# Gbp1 Guanylate-binding protein 1, Mus musculus [Q01514]

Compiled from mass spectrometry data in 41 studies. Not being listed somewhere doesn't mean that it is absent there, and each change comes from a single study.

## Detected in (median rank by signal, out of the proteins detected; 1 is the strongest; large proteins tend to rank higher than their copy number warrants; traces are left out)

• peritoneal macrophages — no. 460 of 6800 (1 study)
• gastruloids — no. 610 of 5500 (1 study)
• blood basophils — no. 1400 of 3700 (1 study)
• small intestine — no. 2200 of 6900 (1 study)
• colon (Mus musculus with Citrobacter rodentium) — no. 1900 of 4700 (1 study)
• splenic red pulp macrophages — no. 2300 of 6400 (1 study)
• Th17 cells — no. 1600 of 3100 (1 study)
• kidney glomerulus — no. 3200 of 8800 (1 study)
• ileum — no. 3000 of 6100 (1 study)
• colon — no. 3700 of 8800 (3 studies, 2500 to 5300)
• LM3 cells — no. 3000 of 5800 (1 study)
• liver sinusoidal endothelial cells — no. 3900 of 6500 (1 study)
• liver — no. 3800 of 6200 (13 studies, middle half 3100 to 4300)
• brain — no. 6200 of 9400 (1 study)

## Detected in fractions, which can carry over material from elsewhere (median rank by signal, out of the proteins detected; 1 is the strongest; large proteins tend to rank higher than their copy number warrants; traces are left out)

• epiblast stem cells, chromatin — no. 870 of 4000 (1 study)

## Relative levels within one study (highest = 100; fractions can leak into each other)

• fractions of 4T1 cells: motile vesicles 100, large extracellular vesicles 62, 2800 g pellet 58, small extracellular vesicles 27, down to blebbisomes 19

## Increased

• T-cadherin siRNA vs control siRNA — C2C12 mouse myotubes — 4.5-fold (n=4)
• serum/LIF steady state vs 2iL ground state — mouse E14Tg2a embryonic stem cells — quantified only in SL steady state (n=3)
• epiblast-like stem cells (72 h) vs 2iL ground state — mouse E14Tg2a embryonic stem cells — quantified only in EpiLSC (n=3)
• 2iL to serum/LIF for 7 days vs 2iL — mouse E14Tg2a embryonic stem cells — quantified only in SL day 7 (n=3)
• LPS (24 h) vs untreated, in wild type cells — immortalized adult-derived mouse microglial (IMG) cells — 10-fold (n=3)
• NPLC0393 vs no NPLC0393, both with CCl4 — liver of male C57BL/6 mice — 2.1-fold (n=3)
• CpG vs mock — MutuDC dendritic cell line from mouse — 2.4-fold (n=3)
• IFN-γ and LPS (24 h) vs untreated — mouse RAW264.7 macrophage cell line — 20-fold (n=3, technical repeats)
• IFN-γ activation vs resting — phagosomes isolated from RAW264.7 mouse macrophages — quantified only in IFN-γ (n=3)
• LPS vs untreated, in ROSA control knockout cells — RAW264.7-Dox-Cas9 mouse macrophage cells with Cas9 induced by doxycycline — 22-fold (n=3)
• LPS (24 h) vs untreated — mouse RAW 264.7 macrophage cells — 2.8-fold (n=3)

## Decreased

• 2i + LIF medium vs serum + LIF medium — 46C mouse embryonic stem cells — 3.5-fold (n=2)
• 8 weeks high-fat diet vs 8 weeks regular chow — epididymal visceral white adipose tissue of mice — 5-fold (n=5)
• 48 h vs 0 h — mouse embryonic stem cell-derived gastruloids — 7.9-fold (n=3)
• 72 h vs 0 h — mouse embryonic stem cell-derived gastruloids — 47-fold (n=3)
• 96 h vs 0 h — mouse embryonic stem cell-derived gastruloids — 38-fold (n=3)
• 120 h vs 0 h — mouse embryonic stem cell-derived gastruloids — 15-fold (n=3)
• treated vs untreated — ileum of mice — 2.3-fold (n=8)
• Kdm5b knockout pool vs wild type, both with LPS for 24 h — immortalized adult-derived mouse microglial (IMG) cells — 2.4-fold (n=3)
• CCl4 vs olive oil control — liver of male C57BL/6 mice — 2.8-fold (n=3)
• hepatocyte Tsc1 knockout with RagA GTP vs wild type — livers of adult female mice after 24 h fasting — 1.5-fold (n=4)
• Psmb7 knockout vs ROSA control knockout, both stimulated with LPS — RAW264.7-Dox-Cas9 mouse macrophage cells with Cas9 induced by doxycycline — 1.6-fold (n=3)

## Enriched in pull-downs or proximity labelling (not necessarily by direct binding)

• HA-mGBP2 pull-down vs empty vector pull-down, both infected with Toxoplasma gondii ME49 for 2 h — anti-HA pull-downs from IFN-γ-stimulated mGBP2-knockout mouse embryonic fibroblasts — 51-fold (n=5)

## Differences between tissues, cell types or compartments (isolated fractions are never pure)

• MoVes vs small EVs — extracellular vesicles from mouse 4T1 breast cancer cells — 4-fold higher (n=3)

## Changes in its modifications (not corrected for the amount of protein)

• Y431 phosphotyrosine (Q01514): Fgfr2 lacking exon 18 vs full-length Fgfr2 — mouse NMuMG mammary epithelial cells stably expressing the indicated construct — 1.8-fold higher (n=3)